Title: MLP-like protein 43 (MLP43), Arabidopsis thaliana

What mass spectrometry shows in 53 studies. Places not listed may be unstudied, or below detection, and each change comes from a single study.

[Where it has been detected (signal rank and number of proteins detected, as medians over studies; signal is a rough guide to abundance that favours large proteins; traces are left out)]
  leaf epidermis — no. 360 of 3700 (1 study)
  leaf epidermis (Arabidopsis thaliana with Fusarium graminearum) — no. 460 of 3600 (1 study)
  rosette — no. 430 of 2500 (5 studies, 120 to 1500)
  shoot — no. 730 of 4400 (5 studies, 310 to 2300)
  seedling — no. 760 of 3800 (15 studies, middle half 380 to 1000)
  leaf trichomes — no. 400 of 940 (1 study)
  leaf — no. 760 of 2500 (13 studies, middle half 590 to 980)
  whole plant — no. 1100 of 4600 (5 studies, 650 to 1900)
  root — no. 1200 of 5700 (6 studies, 360 to 3500)
  seedling (Arabidopsis thaliana with Actinacidiphila cocklensis) — no. 840 of 2400 (1 study)
  seedling (Arabidopsis thaliana with Actinacidiphila bryophytorum) — no. 890 of 2400 (1 study)

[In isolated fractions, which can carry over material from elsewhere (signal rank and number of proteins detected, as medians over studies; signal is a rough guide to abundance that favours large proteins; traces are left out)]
  hypocotyl, cytosol — no. 380 of 2900 (1 study)
  leaf apoplast, apoplastic fluid — no. 290 of 1400 (2 studies, 200 to 370)
  leaf, apoplastic fluid — no. 310 of 1300 (1 study)
  leaf apoplast, apoplastic fluid (Arabidopsis thaliana with Albugo laibachii) — no. 400 of 2000 (1 study)
  leaf apoplast, apoplastic fluid (Arabidopsis thaliana with Albugo candida) — no. 500 of 2000 (1 study)
  leaf, membranes — no. 570 of 2600 (1 study)
  cotyledon, soluble fraction — no. 530 of 1800 (1 study)

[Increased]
  10 mM KNO3 vs 1 mM KNO3, in anac mutant — roots of 11-day-old Arabidopsis thaliana seedlings — 1.6-fold (n=3)
  48 h white light vs 0 h (etiolated) — whole seedlings of Arabidopsis thaliana Col-0 grown 3 days in the dark — 1.9-fold (n=3)
  72 h white light vs 0 h (etiolated) — whole seedlings of Arabidopsis thaliana Col-0 grown 3 days in the dark — 2.6-fold (n=3)
  96 h white light vs 0 h (etiolated) — whole seedlings of Arabidopsis thaliana Col-0 grown 3 days in the dark — 2.9-fold (n=3)
  150 mM NaCl for 2 days vs untreated, in Col-0 — seedlings of Arabidopsis thaliana Col-0 — 2.2-fold (n=3)
  lincomycin vs untreated, in Col-0 — 6-day-old Arabidopsis thaliana Col-0 seedlings — 2.4-fold (n=3)
  carbon starvation vs control with carbon — Arabidopsis thaliana Col-0 plants — 1.7-fold (n=4)
  carbon starvation vs control with carbon, in atg7 knockout — Arabidopsis thaliana plants — 1.7-fold (n=4)
  carbon starvation vs control with carbon, in atg8 nine-gene mutant — Arabidopsis thaliana plants — 1.6-fold (n=4)

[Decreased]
  ciaf1-1 mutant vs wild type Col-0 — leaves of mature rosette of Arabidopsis thaliana — 1.3-fold (n=2)
  cold (5 °C, 7 days) in the dark vs 20 °C at standard light, both with dexamethasone — leaves of hydroponically grown Arabidopsis thaliana plants carrying dexamethasone-inducible HvCKX2 (DEX:CKX) — 4.4-fold
  pNHP1 line vs wild type — leaves of 28-day-old Arabidopsis thaliana plants — 1.6-fold (n=3)
  20 mM H2O2 (30 min) vs water control — rosettes of three-week-old Arabidopsis thaliana Col-0 plants — 2-fold (n=5)
  var1-1 mutant vs wild type, at 22 °C — whole Arabidopsis thaliana plants — 2.2-fold (n=3)
  48 h phosphate resupply vs continued phosphate starvation — shoots of Arabidopsis thaliana seedlings — 1.7-fold (n=4)

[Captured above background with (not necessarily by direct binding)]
  FLAG-tagged wild-type HSP70-1 pull-down vs untagged control — anti-FLAG pull-downs from roots of Arabidopsis thaliana fei1fei2 seedlings — 2-fold (n=6)